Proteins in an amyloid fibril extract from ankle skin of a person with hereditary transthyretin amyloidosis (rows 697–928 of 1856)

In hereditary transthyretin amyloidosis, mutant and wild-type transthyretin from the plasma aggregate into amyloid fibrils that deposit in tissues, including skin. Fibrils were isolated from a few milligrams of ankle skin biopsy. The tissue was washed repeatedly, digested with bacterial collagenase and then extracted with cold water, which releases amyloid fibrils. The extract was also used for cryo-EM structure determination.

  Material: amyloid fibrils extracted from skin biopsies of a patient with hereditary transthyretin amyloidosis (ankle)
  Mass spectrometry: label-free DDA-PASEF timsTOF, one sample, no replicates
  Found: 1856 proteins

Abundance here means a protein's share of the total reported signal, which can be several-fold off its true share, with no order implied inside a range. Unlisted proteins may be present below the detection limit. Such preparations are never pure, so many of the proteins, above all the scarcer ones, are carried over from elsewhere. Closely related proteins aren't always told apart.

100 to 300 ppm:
  Rho GTPase-activating protein 1 (ARHGAP1)  annotated in: cytoplasm
  ATP synthase F(0) complex subunit k, mitochondrial (ATP5MK)  annotated in: mitochondrion
  Cullin-associated NEDD8-dissociated protein 1 (CAND1)  annotated in: cytoplasm and nucleus
  T-complex protein 1 subunit theta (CCT8)  annotated in: cytoplasm and cytoskeleton
  Cytidine deaminase (CDA)
  Sphingolipid delta(4)-desaturase DES1 (DEGS1)  annotated in: mitochondrion and endoplasmic reticulum
  Glutaredoxin-1 (GLRX)  annotated in: cytoplasm
  Heterogeneous nuclear ribonucleoprotein U (HNRNPU)  annotated in: nucleus and chromosome
  Alpha-mannosidase 2 (MAN2A1)  annotated in: Golgi
  Macrophage migration inhibitory factor (MIF)  annotated in: secreted and cytoplasm
  NADH dehydrogenase [ubiquinone] 1 beta subcomplex subunit 5, mitochondrial (NDUFB5)  annotated in: mitochondrion
  Proteasome subunit alpha type-1 (PSMA1)  annotated in: cytoplasm and nucleus
  Large ribosomal subunit protein uL22 (RPL17)  annotated in: cytoplasm
  Large ribosomal subunit protein eL8 (RPL7A)  annotated in: cytoplasm
  Retinoid-inducible serine carboxypeptidase (SCPEP1)  annotated in: secreted
  Sortilin (SORT1)  annotated in: Golgi and endosome membrane
  WD repeat-containing protein 1 (WDR1)  annotated in: cytoplasm and cytoskeleton
  14-3-3 protein beta/alpha (YWHAB)  annotated in: cytoplasm and melanosome

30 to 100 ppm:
  Alpha-2-macroglobulin (A2M)  annotated in: secreted
  Short/branched chain specific acyl-CoA dehydrogenase, mitochondrial (ACADSB)  annotated in: mitochondrion
  Adiponectin (ADIPOQ)  annotated in: secreted
  Mitochondrial inner membrane m-AAA protease component AFG3L2 (AFG3L2)  annotated in: mitochondrion
  Aldo-keto reductase family 1 member A1 (AKR1A1)  annotated in: cytoplasm and cytosol
  Ankyrin repeat domain-containing protein 22 (ANKRD22)
  Anoctamin-6 (ANO6)  annotated in: cell membrane
  Aminopeptidase N (ANPEP)  annotated in: cell membrane
  AP-2 complex subunit alpha-1 (AP2A1)  annotated in: cell membrane and membrane
  AP-2 complex subunit mu (AP2M1)  annotated in: cell membrane and membrane
  ADP-ribosylation factor 5 (ARF5)  annotated in: Golgi and cytoplasm
  ADP-ribosylation factor-like protein 8B (ARL8B)  annotated in: late endosome membrane and lysosome
  Actin-related protein 2/3 complex subunit 4 (ARPC4)  annotated in: cytoplasm and cytoskeleton
  Asporin (ASPN)  annotated in: secreted and extracellular space
  Sarcoplasmic/endoplasmic reticulum calcium ATPase 2 (ATP2A2)  annotated in: endoplasmic reticulum and sarcoplasmic reticulum membrane
  Plasma membrane calcium-transporting ATPase 1 (ATP2B1)  annotated in: cell membrane and basolateral cell membrane
  ATP synthase F(1) complex subunit delta, mitochondrial (ATP5F1D)  annotated in: mitochondrion
  cDNA FLJ60124, highly similar to Mitochondrial dicarboxylate carrier (B4DLN1)
  2-oxoisovalerate dehydrogenase subunit beta, mitochondrial (BCKDHB)  annotated in: mitochondrion
  Mitochondrial chaperone BCS1 (BCS1L)  annotated in: mitochondrion
  Calumenin (CALU)  annotated in: endoplasmic reticulum and Golgi
  Calpain small subunit 2 (CAPNS2)  annotated in: cytoplasm and cell membrane
  F-actin-capping protein subunit beta (CAPZB)  annotated in: cytoplasm and cytoskeleton
  CCN family member 5 (CCN5)  annotated in: secreted
  T-complex protein 1 subunit delta (CCT4)  annotated in: cytoplasm and melanosome
  T-complex protein 1 subunit eta (CCT7)  annotated in: cytoplasm
  HLA class II histocompatibility antigen gamma chain (CD74)  annotated in: cell membrane and endoplasmic reticulum
  CD81 antigen (CD81)  annotated in: cell membrane and basolateral cell membrane
  CD82 antigen (CD82)  annotated in: cell membrane and cytoplasmic vesicle
  MICOS complex subunit MIC19 (CHCHD3)  annotated in: mitochondrion and cytoplasm
  Charged multivesicular body protein 2a (CHMP2A)  annotated in: late endosome membrane and nucleus
  CDGSH iron-sulfur domain-containing protein 1 (CISD1)  annotated in: mitochondrion
  Putative lipid scramblase CLPTM1 (CLPTM1)  annotated in: membrane
  Collagen alpha-2(I) chain (COL1A2)  annotated in: secreted and extracellular space
  Procollagen galactosyltransferase 1 (COLGALT1)  annotated in: endoplasmic reticulum
  Coronin-1C (CORO1C)  annotated in: cell membrane and cell projection
  Cytochrome c oxidase subunit 6C (COX6C)  annotated in: mitochondrion
  Carboxypeptidase M (CPM)  annotated in: cell membrane
  Probable serine carboxypeptidase CPVL (CPVL)
  Carboxypeptidase Z (CPZ)  annotated in: secreted and extracellular space
  Protein CREG1 (CREG1)  annotated in: secreted
  Cysteine-rich protein 2 (CRIP2)
  Alpha-crystallin B chain (CRYAB)  annotated in: cytoplasm and nucleus
  Cystatin-M (CST6)  annotated in: secreted
  PGAP2-interacting protein (CWH43)  annotated in: membrane
  Dolichyl-diphosphooligosaccharide--protein glycosyltransferase subunit DAD1 (DAD1)  annotated in: endoplasmic reticulum
  Small ribosomal subunit protein mS29 (DAP3)  annotated in: mitochondrion
  Lipoamide acyltransferase component of branched-chain alpha-keto acid dehydrogenase complex, mitochondrial (DBT)  annotated in: mitochondrion
  L-xylulose reductase (DCXR)  annotated in: membrane
  DnaJ homolog subfamily B member 11 (DNAJB11)  annotated in: endoplasmic reticulum
  DnaJ homolog subfamily C member 11 (DNAJC11)  annotated in: mitochondrion
  Deoxyribonuclease-2-alpha (DNASE2)  annotated in: lysosome
  Dihydropyrimidinase-related protein 2 (DPYSL2)  annotated in: cytoplasm and cytosol
  Dynein light chain 1, cytoplasmic (DYNLL1)  annotated in: cytoplasm and cytoskeleton
  Elongation factor 1-beta (EEF1B2)
  EGF-containing fibulin-like extracellular matrix protein 1 (EFEMP1)  annotated in: secreted and extracellular space
  Eukaryotic translation initiation factor 5A-1 (EIF5A)  annotated in: cytoplasm and nucleus
  Endoplasmic reticulum membrane protein complex subunit 7 (EMC7)  annotated in: endoplasmic reticulum
  Uridylate-specific endoribonuclease (ENDOU)  annotated in: secreted
  Bifunctional glutamate/proline--tRNA ligase (EPRS1)  annotated in: cytoplasm and cytosol
  Ergosterol biosynthetic protein 28 homolog (ERG28)  annotated in: endoplasmic reticulum
  ERO1-like protein alpha (ERO1A)  annotated in: endoplasmic reticulum and Golgi
  S-formylglutathione hydrolase (ESD)  annotated in: cytoplasm and cytoplasmic vesicle
  Electron transfer flavoprotein subunit beta (ETFB)  annotated in: mitochondrion
  Prothrombin (F2)  annotated in: secreted and extracellular space
  Protein FAM3C (FAM3C)  annotated in: secreted and cytoplasmic vesicle
  Protein FAM83H (FAM83H)  annotated in: cytoplasm and cytoskeleton
  Fatty acid synthase (FASN)  annotated in: cytoplasm and melanosome
  Peptidyl-prolyl cis-trans isomerase FKBP9 (FKBP9)  annotated in: endoplasmic reticulum
  Flotillin-1 (FLOT1)  annotated in: cell membrane and endosome
  Lysophospholipase D GDPD3 (GDPD3)  annotated in: membrane and cytoplasm
  Growth hormone-inducible transmembrane protein (GHITM)  annotated in: mitochondrion
  Lactoylglutathione lyase (GLO1)
  Ganglioside GM2 activator (GM2A)  annotated in: lysosome
  Guanine nucleotide-binding protein subunit alpha-11 (GNA11)  annotated in: cell membrane and cytoplasm
  Aspartate aminotransferase, cytoplasmic (GOT1)  annotated in: cytoplasm
  GPI-anchor transamidase component GPAA1 (GPAA1)  annotated in: endoplasmic reticulum
  Histone H2B type 3-B (H2BC26)  annotated in: nucleus and chromosome
  Hydroxyacyl-coenzyme A dehydrogenase, mitochondrial (HADH)  annotated in: mitochondrion
  HLA class II histocompatibility antigen, DQ alpha 1 chain (HLA-DQA1)  annotated in: cell membrane and endoplasmic reticulum
  HLA class I histocompatibility antigen, alpha chain E (HLA-E)  annotated in: cell membrane and Golgi
  Heterogeneous nuclear ribonucleoprotein D0 (HNRNPD)  annotated in: nucleus and cytoplasm
  Haptoglobin (HP)  annotated in: secreted
  (3R)-3-hydroxyacyl-CoA dehydrogenase (HSD17B8)  annotated in: mitochondrion
  Basement membrane-specific heparan sulfate proteoglycan core protein (HSPG2)  annotated in: secreted and extracellular space
  Isocitrate dehydrogenase [NAD] subunit alpha, mitochondrial (IDH3A)  annotated in: mitochondrion
  Iduronate 2-sulfatase (IDS)  annotated in: lysosome
  IST1 homolog (IST1)  annotated in: cytoplasmic vesicle and cytoplasm
  Integrin alpha-1 (ITGA1)  annotated in: membrane
  Uncharacterized protein KIAA2013 (KIAA2013)  annotated in: membrane
  Kallikrein-10 (KLK10)  annotated in: secreted
  Kallikrein-5 (KLK5)  annotated in: secreted
  Kallikrein-8 (KLK8)  annotated in: secreted and cytoplasm
  Keratin, type II cytoskeletal 3 (KRT3)
  Keratin, type II cytoskeletal 4 (KRT4)
  Keratin, type II cytoskeletal 6C (KRT6C)
  Keratin-associated protein 13-2 (KRTAP13-2)
  Keratin-associated protein 2-3 (KRTAP2-3)
  Keratin-associated protein 3-1 (KRTAP3-1)
  Late cornified envelope protein 2B (LCE2B)
  Lipocalin-1 (LCN1)  annotated in: secreted
  Lipase maturation factor 2 (LMF2)  annotated in: endoplasmic reticulum
  Prelamin-A/C (LMNA)  annotated in: nucleus and nucleoplasm
  Lon protease homolog, mitochondrial (LONP1)  annotated in: mitochondrion
  Leucine-rich repeat-containing protein 59 (LRRC59)  annotated in: microsome membrane and endoplasmic reticulum
  Lumican (LUM)  annotated in: secreted and extracellular space
  Latexin (LXN)  annotated in: cytoplasm
  Lymphocyte antigen 75 (LY75)  annotated in: membrane
  m-AAA protease-interacting protein 1, mitochondrial (MAIP1)  annotated in: mitochondrion
  Microtubule-associated protein (MAP4)
  Myristoylated alanine-rich C-kinase substrate (MARCKS)  annotated in: cell membrane and cytoplasm
  Methylcrotonoyl-CoA carboxylase beta chain, mitochondrial (MCCC2)  annotated in: mitochondrion
  NAD-dependent malic enzyme, mitochondrial (ME2)  annotated in: mitochondrion
  Methylmalonyl-CoA mutase, mitochondrial (MMUT)  annotated in: mitochondrion and cytoplasm
  Myelin protein P0 (MPZ)  annotated in: cell membrane and myelin membrane
  C-type mannose receptor 2 (MRC2)  annotated in: membrane
  NADH-ubiquinone oxidoreductase chain 5 (MT-ND5)  annotated in: mitochondrion
  C-1-tetrahydrofolate synthase, cytoplasmic (MTHFD1)  annotated in: cytoplasm
  Myeloid-associated differentiation marker (MYADM)  annotated in: membrane
  Alpha-N-acetylgalactosaminidase (NAGA)  annotated in: lysosome
  Nck-associated protein 1 (NCKAP1)  annotated in: cell membrane and cell projection
  NADH dehydrogenase [ubiquinone] 1 alpha subcomplex subunit 5 (NDUFA5)  annotated in: mitochondrion
  NADH dehydrogenase [ubiquinone] 1 beta subcomplex subunit 6 (NDUFB6)  annotated in: mitochondrion
  NADH dehydrogenase [ubiquinone] iron-sulfur protein 6, mitochondrial (NDUFS6)  annotated in: mitochondrion
  Protein NipSnap homolog 1 (NIPSNAP1)  annotated in: mitochondrion
  NLR family member X1 (NLRX1)  annotated in: mitochondrion
  Nucleoside diphosphate kinase 3 (NME3)  annotated in: mitochondrion and cytoplasm
  NPC intracellular cholesterol transporter 2 (NPC2)  annotated in: secreted and endoplasmic reticulum
  5'-nucleotidase (NT5E)  annotated in: cell membrane
  ADP-sugar pyrophosphatase (NUDT5)  annotated in: nucleus
  Ornithine aminotransferase, mitochondrial (OAT)  annotated in: mitochondrion
  Alpha-1-acid glycoprotein 1 (ORM1)  annotated in: secreted
  Prolyl 4-hydroxylase subunit alpha-2 (P4HA2)  annotated in: endoplasmic reticulum
  Pre-B-cell leukemia transcription factor-interacting protein 1 (PBXIP1)  annotated in: cytoplasm and cytoskeleton
  Serine/threonine-protein phosphatase PGAM5, mitochondrial (PGAM5)  annotated in: mitochondrion
  GPI inositol-deacylase (PGAP1)  annotated in: endoplasmic reticulum
  Phosphatidylinositol 4-kinase type 2-alpha (PI4K2A)  annotated in: Golgi and membrane raft
  GPI-anchor transamidase component PIGS (PIGS)  annotated in: endoplasmic reticulum
  Plakophilin-3 (PKP3)  annotated in: nucleus and cell junction
  5'-3' exonuclease PLD3 (PLD3)  annotated in: endoplasmic reticulum and lysosome
  Proteolipid protein 2 (PLP2)  annotated in: membrane
  Purine nucleoside phosphorylase (PNP)  annotated in: cytoplasm
  Serine/threonine-protein phosphatase 2A 65 kDa regulatory subunit A alpha isoform (PPP2R1A)  annotated in: cytoplasm and nucleus
  Palmitoyl-protein thioesterase 1 (PPT1)  annotated in: lysosome and secreted
  Vitamin K-dependent protein S (PROS1)  annotated in: secreted
  Proteasome subunit alpha type-5 (PSMA5)  annotated in: cytoplasm and nucleus
  Proteasome subunit beta type-2 (PSMB2)  annotated in: cytoplasm and nucleus
  Proteasome subunit beta type-3 (PSMB3)  annotated in: cytoplasm and nucleus
  26S proteasome non-ATPase regulatory subunit 2 (PSMD2)
  Prostacyclin synthase (PTGIS)  annotated in: endoplasmic reticulum
  Receptor-type tyrosine-protein phosphatase zeta (PTPRZ1)  annotated in: cell membrane and secreted
  Glutaminyl-peptide cyclotransferase (QPCT)  annotated in: secreted
  Ras-related protein Rab-18 (RAB18)  annotated in: endoplasmic reticulum and Golgi
  Ras-related protein Rab-1A (RAB1A)  annotated in: Golgi and endoplasmic reticulum
  Ras-related protein Rab-3D (RAB3D)  annotated in: cell membrane
  Ras-related protein Rab-5A (RAB5A)  annotated in: cell membrane and early endosome membrane
  Ras-related protein Ral-A (RALA)  annotated in: cell membrane and cleavage furrow
  GTP-binding nuclear protein Ran (RAN)  annotated in: nucleus and cytoplasm
  Receptor expression-enhancing protein 5 (REEP5)  annotated in: endoplasmic reticulum and sarcoplasmic reticulum membrane
  Rho-related GTP-binding protein RhoG (RHOG)  annotated in: cell membrane
  Ribonuclease T2 (RNASET2)  annotated in: secreted and lysosome
  Large ribosomal subunit protein uL5 (RPL11)  annotated in: nucleus and nucleolus
  Large ribosomal subunit protein uL11 (RPL12)  annotated in: cytoplasm
  Large ribosomal subunit protein eL13 (RPL13)  annotated in: cytoplasm
  Large ribosomal subunit protein eL21 (RPL21)  annotated in: cytoplasm and cytosol
  Large ribosomal subunit protein uL23 (RPL23A)  annotated in: cytoplasm and nucleus
  Large ribosomal subunit protein uL24 (RPL26)  annotated in: cytoplasm
  Large ribosomal subunit protein uL29 (RPL35)  annotated in: cytoplasm
  Large ribosomal subunit protein P1 (RPLP1)
  Small ribosomal subunit protein uS11 (RPS14)  annotated in: cytoplasm and nucleus
  Small ribosomal subunit protein uS10 (RPS20)  annotated in: cytoplasm
  Small ribosomal subunit protein eS27 (RPS27)  annotated in: cytoplasm and nucleus
  Syntenin-1 (SDCBP)  annotated in: cell junction and focal adhesion
  Succinate dehydrogenase cytochrome b560 subunit, mitochondrial (SDHC)  annotated in: mitochondrion
  Vesicle-trafficking protein SEC22b (SEC22B)  annotated in: endoplasmic reticulum and Golgi
  Methanethiol oxidase (SELENBP1)  annotated in: nucleus and cytoplasm
  Septin-2 (SEPTIN2)  annotated in: cytoplasm and cytoskeleton
  Secreted frizzled-related protein 1 (SFRP1)  annotated in: secreted
  Sideroflexin-1 (SFXN1)  annotated in: mitochondrion
  N-sulphoglucosamine sulphohydrolase (SGSH)  annotated in: lysosome
  Sigma non-opioid intracellular receptor 1 (SIGMAR1)  annotated in: nucleus and cytoplasmic vesicle
  Neutral amino acid transporter A (SLC1A4)  annotated in: membrane and melanosome
  Mitochondrial carnitine/acylcarnitine carrier protein (SLC25A20)  annotated in: mitochondrion
  ADP/ATP translocase 1 (SLC25A4)  annotated in: mitochondrion and membrane
  Secreted Ly-6/uPAR-related protein 1 (SLURP1)  annotated in: secreted
  Synaptosomal-associated protein 23 (SNAP23)  annotated in: cell membrane and synapse
  Small nuclear ribonucleoprotein Sm D3 (SNRPD3)  annotated in: cytoplasm and cytosol
  Putative small nuclear ribonucleoprotein G-like protein 15 (SNRPGP15)  annotated in: nucleus
  Superoxide dismutase [Cu-Zn] (SOD1)  annotated in: cytoplasm and nucleus
  Extracellular superoxide dismutase [Cu-Zn] (SOD3)  annotated in: secreted and extracellular space
  Serine/arginine-rich splicing factor 1 (SRSF1)  annotated in: cytoplasm and nucleus
  Serine/arginine-rich splicing factor 2 (SRSF2)  annotated in: nucleus and nucleoplasm
  Serine/arginine-rich splicing factor 3 (SRSF3)  annotated in: nucleus and cytoplasm
  Syntaxin-4 (STX4)  annotated in: cell membrane and cell projection
  SUN domain-containing protein 2 (SUN2)  annotated in: nucleus and endosome membrane
  Synaptogyrin-2 (SYNGR2)  annotated in: cytoplasmic vesicle membrane and cytoplasmic vesicle
  Toll-like receptor 3 (TLR3)  annotated in: endoplasmic reticulum and endosome membrane
  Transmembrane emp24 domain-containing protein 4 (TMED4)  annotated in: endoplasmic reticulum
  Transmembrane protein 14C (TMEM14C)  annotated in: mitochondrion
  Transmembrane protein 33 (TMEM33)  annotated in: endoplasmic reticulum and melanosome
  Protein disulfide-isomerase TMX3 (TMX3)  annotated in: endoplasmic reticulum
  Thioredoxin-related transmembrane protein 4 (TMX4)  annotated in: nucleus and endoplasmic reticulum
  Toll-interacting protein (TOLLIP)  annotated in: cytoplasm and endosome
  Mitochondrial import receptor subunit TOM5 homolog (TOMM5)  annotated in: mitochondrion
  Transformer-2 protein homolog beta (TRA2B)  annotated in: nucleus
  Tripartite motif-containing protein 29 (TRIM29)  annotated in: cytoplasm and lysosome
  Tubulin beta-3 chain (TUBB3)  annotated in: cytoplasm and cytoskeleton
  5,6-dihydroxyindole-2-carboxylic acid oxidase (TYRP1)  annotated in: melanosome membrane
  Cytochrome b-c1 complex subunit 9 (UQCR10)  annotated in: mitochondrion
  Vesicle-associated membrane protein 3 (VAMP3)  annotated in: early endosome membrane and recycling endosome membrane
  Vacuolar protein sorting-associated protein 26A (VPS26A)  annotated in: cytoplasm and endosome membrane
  Vacuolar protein sorting-associated protein 35 (VPS35)  annotated in: cytoplasm and membrane
  Ubiquitin thioesterase OTU1 (YOD1)  annotated in: cytoplasm
  14-3-3 protein theta (YWHAQ)  annotated in: cytoplasm